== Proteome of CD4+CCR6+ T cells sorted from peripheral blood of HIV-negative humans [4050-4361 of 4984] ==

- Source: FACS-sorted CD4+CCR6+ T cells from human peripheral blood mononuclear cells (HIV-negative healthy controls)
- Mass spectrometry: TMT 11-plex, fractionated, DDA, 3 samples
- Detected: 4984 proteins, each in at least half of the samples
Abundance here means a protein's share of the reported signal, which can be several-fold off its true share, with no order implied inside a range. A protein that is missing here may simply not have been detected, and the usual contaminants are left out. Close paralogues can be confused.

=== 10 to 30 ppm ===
gene	name
BSDC1	BSD domain-containing protein 1
C15orf40	UPF0235 protein C15orf40
CCDC59	Thyroid transcription factor 1-associated protein 26
CCDC9	Coiled-coil domain-containing protein 9
CDK2	Cyclin-dependent kinase 2
CHMP2B	Charged multivesicular body protein 2b
CIAO2B	Cytosolic iron-sulfur assembly component 2B
CIAO3	Cytosolic iron-sulfur assembly component 3
COQ3	Ubiquinone biosynthesis O-methyltransferase, mitochondrial
DDX55	ATP-dependent RNA helicase DDX55
DKK3	Dickkopf-related protein 3
DUSP11	RNA/RNP complex-1-interacting phosphatase
EXOSC4	Exosome complex component RRP41
EXT1	Exostosin-1
H2AC21	Histone H2A type 2-B
HPSE	Heparanase
HS1BP3	HCLS1-binding protein 3
IGSF8	Immunoglobulin superfamily member 8
LIX1L	LIX1-like protein
LRIF1	Ligand-dependent nuclear receptor-interacting factor 1
MACROD1	ADP-ribose glycohydrolase MACROD1
MACROH2A2	Core histone macro-H2A.2
MCRS1	Microspherule protein 1
MEGF10	Multiple epidermal growth factor-like domains protein 10
MFSD10	Major facilitator superfamily domain-containing protein 10
MPHOSPH8	M-phase phosphoprotein 8
MTFR1L	Mitochondrial fission regulator 1-like
NCSTN	Nicastrin
NTHL1	Endonuclease III-like protein 1
ORAI1	Calcium release-activated calcium channel protein 1
PARS2	Probable proline--tRNA ligase, mitochondrial
PCOLCE	Procollagen C-endopeptidase enhancer 1
RABEP2	Rab GTPase-binding effector protein 2
RANBP9	Ran-binding protein 9
RASA1	Ras GTPase-activating protein 1
RBM45	RNA-binding protein 45
RPS19BP1	Active regulator of SIRT1
SCO2	Protein SCO2 homolog, mitochondrial
SLAMF6	SLAM family member 6
SLC35B2	Adenosine 3'-phospho 5'-phosphosulfate transporter 1
ST6GAL1	Beta-galactoside alpha-2,6-sialyltransferase 1
TAB1	TGF-beta-activated kinase 1 and MAP3K7-binding protein 1
TAPBPL	Tapasin-related protein
TUBB6	Tubulin beta-6 chain
UBE2D2	Ubiquitin-conjugating enzyme E2 D2
VARS2	Valine--tRNA ligase, mitochondrial
YTHDF3	YTH domain-containing family protein 3
ZBTB14	Zinc finger and BTB domain-containing protein 14
ZFPL1	Zinc finger protein-like 1

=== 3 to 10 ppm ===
gene	name
AAMDC	Mth938 domain-containing protein
AAR2	Protein AAR2 homolog
ACOT1	Acyl-coenzyme A thioesterase 1
ACSF2	Medium-chain acyl-CoA ligase ACSF2, mitochondrial
ACTR10	Actin-related protein 10
ACTR8	Actin-related protein 8
ADISSP	Adipose-secreted signaling protein
AGMAT	Guanidino acid hydrolase, mitochondrial
AGO3	Protein argonaute-3
AKAP11	A-kinase anchor protein 11
ANKHD1	Ankyrin repeat and KH domain-containing protein 1
ANKMY2	Ankyrin repeat and MYND domain-containing protein 2
AP4S1	AP-4 complex subunit sigma-1
AP5Z1	AP-5 complex subunit zeta-1
ARHGAP35	Rho GTPase-activating protein 35
ARIH2	E3 ubiquitin-protein ligase ARIH2
ARL2BP	ADP-ribosylation factor-like protein 2-binding protein
ATP2B1	Plasma membrane calcium-transporting ATPase 1
ATP6V1F	V-type proton ATPase subunit F
B4GALT1	Beta-1,4-galactosyltransferase 1
BASP1	Brain acid soluble protein 1
BICD2	Protein bicaudal D homolog 2
BORCS8	BLOC-1-related complex subunit 8
BTN3A1	Butyrophilin subfamily 3 member A1
BUD23	18S rRNA (guanine-N(7))-methyltransferase
CBX7	Chromobox protein homolog 7
CC2D1A	Coiled-coil and C2 domain-containing protein 1A
CCDC68	Coiled-coil domain-containing protein 68
CCDC97	Coiled-coil domain-containing protein 97
CCNL2	Cyclin-L2
CCNY	Cyclin-Y
CD226	CD226 antigen
CDC16	Cell division cycle protein 16 homolog
CDK12	Cyclin-dependent kinase 12
CEP57	Centrosomal protein of 57 kDa
CHIA	Acidic mammalian chitinase
CHRAC1	Chromatin accessibility complex protein 1
CIC	Protein capicua homolog
CLIC3	Chloride intracellular channel protein 3
CLP1	Polyribonucleotide 5'-hydroxyl-kinase Clp1
CMSS1	Protein CMSS1
COG1	Conserved oligomeric Golgi complex subunit 1
COG7	Conserved oligomeric Golgi complex subunit 7
COL5A2	Collagen alpha-2(V) chain
COMMD8	COMM domain-containing protein 8
COMMD9	COMM domain-containing protein 9
COMTD1	Catechol O-methyltransferase domain-containing protein 1
COX15	Heme A synthase COX15
CPVL	Probable serine carboxypeptidase CPVL
CRELD2	Protein disulfide isomerase CRELD2
CRTC2	CREB-regulated transcription coactivator 2
CYB5B	Cytochrome b5 type B
DAZAP2	DAZ-associated protein 2
DCAF11	DDB1- and CUL4-associated factor 11
DDHD2	Triacylglycerol hydrolase DDHD2
DHODH	Dihydroorotate dehydrogenase (quinone), mitochondrial
DHX29	ATP-dependent RNA helicase DHX29
DMAC2L	ATP synthase subunit s, mitochondrial
DMTN	Dematin
DNAAF10	Dynein axonemal assembly factor 10
DNAJB2	DnaJ homolog subfamily B member 2
DNAJC10	DnaJ homolog subfamily C member 10
DNAJC17	DnaJ homolog subfamily C member 17
DPYS	Dihydropyrimidinase
DTD1	D-aminoacyl-tRNA deacylase 1
DUSP3	Dual specificity protein phosphatase 3
ECE1	Endothelin-converting enzyme 1
ELOA	Elongin-A
ELP4	Elongator complex protein 4
ENPP1	Ectonucleotide pyrophosphatase/phosphodiesterase family member 1
ENTPD1	Ectonucleoside triphosphate diphosphohydrolase 1
F5	Coagulation factor V
FAM32A	Protein FAM32A
FAM91A1	Protein FAM91A1
FBLN5	Fibulin-5
FBXO22	F-box only protein 22
FBXO7	F-box only protein 7
FDX1	Adrenodoxin, mitochondrial
FGFR1	Fibroblast growth factor receptor 1
FGR	Tyrosine-protein kinase Fgr
FLT4	Vascular endothelial growth factor receptor 3
FOXP1	Forkhead box protein P1
FOXP3	Forkhead box protein P3
FPGT	Fucose-1-phosphate guanylyltransferase
GALNT2	Polypeptide N-acetylgalactosaminyltransferase 2
GFM2	Ribosome-releasing factor 2, mitochondrial
GGA1	ADP-ribosylation factor-binding protein GGA1
GLTP	Glycolipid transfer protein
GNG10	Guanine nucleotide-binding protein G(I)/G(S)/G(O) subunit gamma-10
GOLGA4	Golgin subfamily A member 4
GOLGA5	Golgin subfamily A member 5
GSTA1	Glutathione S-transferase A1
GTF2H3	General transcription factor IIH subunit 3
GTF3A	Transcription factor IIIA
GTF3C4	General transcription factor 3C polypeptide 4
H2BC12	Histone H2B type 1-K
HCK	Tyrosine-protein kinase HCK
HGH1	Protein HGH1 homolog
HIF1AN	Hypoxia-inducible factor 1-alpha inhibitor
HLA-H	Putative HLA class I histocompatibility antigen, alpha chain H
HMGCS1	Hydroxymethylglutaryl-CoA synthase, cytoplasmic
HMGXB4	HMG domain-containing protein 4
HSPBP1	Hsp70-binding protein 1
HTRA1	Serine protease HTRA1
IFITM2	Interferon-induced transmembrane protein 2
IFT27	Intraflagellar transport protein 27 homolog
INPP1	Inositol polyphosphate 1-phosphatase
INTS14	Integrator complex subunit 14
INTS6	Integrator complex subunit 6
INTS8	Integrator complex subunit 8
IQSEC1	IQ motif and SEC7 domain-containing protein 1
JADE2	E3 ubiquitin-protein ligase Jade-2
JAGN1	Protein jagunal homolog 1
JUND	Transcription factor JunD
KIF13B	Kinesin-like protein KIF13B
KIF21B	Kinesin-like protein KIF21B
LCMT1	Leucine carboxyl methyltransferase 1
LPGAT1	Acyl-CoA:lysophosphatidylglycerol acyltransferase 1
MADD	MAP kinase-activating death domain protein
MAP2	Microtubule-associated protein 2
MAP3K4	Mitogen-activated protein kinase kinase kinase 4
MAP3K7	Mitogen-activated protein kinase kinase kinase 7
MARF1	Meiosis regulator and mRNA stability factor 1
MBLAC2	Acyl-coenzyme A thioesterase MBLAC2
MECR	Enoyl-[acyl-carrier-protein] reductase, mitochondrial
MED12	Mediator of RNA polymerase II transcription subunit 12
MED16	Mediator of RNA polymerase II transcription subunit 16
MED29	Mediator of RNA polymerase II transcription subunit 29
MRM3	rRNA methyltransferase 3, mitochondrial
MRPL54	Large ribosomal subunit protein mL54
MRPS10	Small ribosomal subunit protein uS10m
MRPS6	Small ribosomal subunit protein bS6m
MTPAP	Poly(A) RNA polymerase, mitochondrial
MTR	Methionine synthase
MYH10	Myosin-10
NAA35	N-alpha-acetyltransferase 35, NatC auxiliary subunit
NAT1	Arylamine N-acetyltransferase 1
NBEA	Neurobeachin
NCF2	Neutrophil cytosol factor 2
NCOA2	Nuclear receptor coactivator 2
NCOR2	Nuclear receptor corepressor 2
NIN	Ninein
NKRF	NF-kappa-B-repressing factor
NKTR	NK-tumor recognition protein
NOTCH2	Neurogenic locus notch homolog protein 2
NOTCH3	Neurogenic locus notch homolog protein 3
NSA2	Ribosome biogenesis protein NSA2 homolog
NUBP2	Cytosolic Fe-S cluster assembly factor NUBP2
NUBPL	Iron-sulfur cluster transfer protein NUBPL
OAT	Ornithine aminotransferase, mitochondrial
OGFOD1	Prolyl 3-hydroxylase OGFOD1
PAFAH2	Platelet-activating factor acetylhydrolase 2, cytoplasmic
PANK2	Pantothenate kinase 2, mitochondrial
PARG	Poly(ADP-ribose) glycohydrolase
PCDH18	Protocadherin-18
PCM1	Pericentriolar material 1 protein
PDE6D	Retinal rod rhodopsin-sensitive cGMP 3',5'-cyclic phosphodiesterase subunit delta
PDLIM7	PDZ and LIM domain protein 7
PEX19	Peroxisomal biogenesis factor 19
PFKFB3	6-phosphofructo-2-kinase/fructose-2,6-bisphosphatase 3
PFN2	Profilin-2
PIK3CG	Phosphatidylinositol 4,5-bisphosphate 3-kinase catalytic subunit gamma isoform
PLEKHG4	Puratrophin-1
POLR1F	DNA-directed RNA polymerase I subunit RPA43
PPFIA1	Liprin-alpha-1
PPP1R9A	Neurabin-1
PTGS1	Prostaglandin G/H synthase 1
PTPN12	Tyrosine-protein phosphatase non-receptor type 12
PTPN18	Tyrosine-protein phosphatase non-receptor type 18
PTRH2	Peptidyl-tRNA hydrolase 2, mitochondrial
PUM2	Pumilio homolog 2
PUS7	Pseudouridylate synthase 7 homolog
QTRT1	Queuine tRNA-ribosyltransferase catalytic subunit 1
RAB3D	Ras-related protein Rab-3D
RAB9A	Ras-related protein Rab-9A
RANBP10	Ran-binding protein 10
RANGRF	Ran guanine nucleotide release factor
RCAN3	Calcipressin-3
RELN	Reelin
RGS3	Regulator of G-protein signaling 3
RHEB	GTP-binding protein Rheb
RIPK3	Receptor-interacting serine/threonine-protein kinase 3
RNASE4	Ribonuclease 4
RNASEL	2-5A-dependent ribonuclease
RNF126	E3 ubiquitin-protein ligase RNF126
RPL37	Large ribosomal subunit protein eL37
RRAS	Ras-related protein R-Ras
RTN4IP1	NAD(P)H oxidoreductase RTN4IP1, mitochondrial
RUNX2	Runt-related transcription factor 2
SAP30	Histone deacetylase complex subunit SAP30
SCAMP1	Secretory carrier-associated membrane protein 1
SCFD2	Sec1 family domain-containing protein 2
SELENOT	Thioredoxin reductase-like selenoprotein T
SELP	P-selectin
SETD3	Actin-histidine N-methyltransferase
SH2D3C	SH2 domain-containing protein 3C
SHARPIN	Sharpin
SIRT2	NAD-dependent protein deacetylase sirtuin-2
SIRT3	NAD-dependent protein deacetylase sirtuin-3, mitochondrial
SLC27A4	Long-chain fatty acid transport protein 4
SLC44A2	Choline transporter-like protein 2
SLC4A2	Anion exchange protein 2
SLC7A5	Large neutral amino acids transporter small subunit 1
SMPD1	Sphingomyelin phosphodiesterase
SNTB1	Beta-1-syntrophin
SOS1	Son of sevenless homolog 1
SP2	Transcription factor Sp2
SRC	Proto-oncogene tyrosine-protein kinase Src
SRCAP	Helicase SRCAP
SRFBP1	Serum response factor-binding protein 1
STRN3	Striatin-3
SULT1A3	Sulfotransferase 1A3
SYK	Tyrosine-protein kinase SYK
TAF2	Transcription initiation factor TFIID subunit 2
TAF9B	Transcription initiation factor TFIID subunit 9B
TBC1D10B	TBC1 domain family member 10B
TBRG4	FAST kinase domain-containing protein 4
TCF25	Ribosome quality control complex subunit TCF25
TDP2	Tyrosyl-DNA phosphodiesterase 2
TDRKH	Tudor and KH domain-containing protein
TENT4B	Terminal nucleotidyltransferase 4B
TFRC	Transferrin receptor protein 1
TIGAR	Fructose-2,6-bisphosphatase TIGAR
TIMM29	Mitochondrial import inner membrane translocase subunit Tim29
TLK1	Serine/threonine-protein kinase tousled-like 1
TMBIM6	Bax inhibitor 1
TMED1	Transmembrane emp24 domain-containing protein 1
TMEM201	Transmembrane protein 201
TNFAIP8	Tumor necrosis factor alpha-induced protein 8
TNPO2	Transportin-2
TOMM34	Mitochondrial import receptor subunit TOM34
TOR4A	Torsin-4A
TRAF6	TNF receptor-associated factor 6
TRAFD1	TRAF-type zinc finger domain-containing protein 1
TRAPPC6B	Trafficking protein particle complex subunit 6B
TRAT1	T-cell receptor-associated transmembrane adapter 1
TRIAP1	TP53-regulated inhibitor of apoptosis 1
TRMT11	tRNA (guanine(10)-N(2))-methyltransferase TRMT11
TRMT1L	tRNA (guanine(27)-N(2))-dimethyltransferase
TTC19	Tetratricopeptide repeat protein 19, mitochondrial
TTC4	Tetratricopeptide repeat protein 4
TUBA8	Tubulin alpha-8 chain
UBE2F	NEDD8-conjugating enzyme UBE2F
UBE2G1	Ubiquitin-conjugating enzyme E2 G1
UBE4A	Ubiquitin conjugation factor E4 A
UBN1	Ubinuclein-1
UBR2	E3 ubiquitin-protein ligase UBR2
UNC119B	Protein unc-119 homolog B
USP36	Ubiquitin carboxyl-terminal hydrolase 36
UVRAG	UV radiation resistance-associated gene protein
VAMP7	Vesicle-associated membrane protein 7
VPS28	Vacuolar protein sorting-associated protein 28 homolog
VTN	Vitronectin
WASH2P	WAS protein family homolog 2
WASHC3	WASH complex subunit 3
ZBP1	Z-DNA-binding protein 1
ZC2HC1A	Zinc finger C2HC domain-containing protein 1A
ZFAND2B	AN1-type zinc finger protein 2B
ZHX2	Zinc fingers and homeoboxes protein 2
ZNF346	Zinc finger protein 346
ZNF428	Zinc finger protein 428
ZNF574	Zinc finger protein 574
ZNF598	E3 ubiquitin-protein ligase ZNF598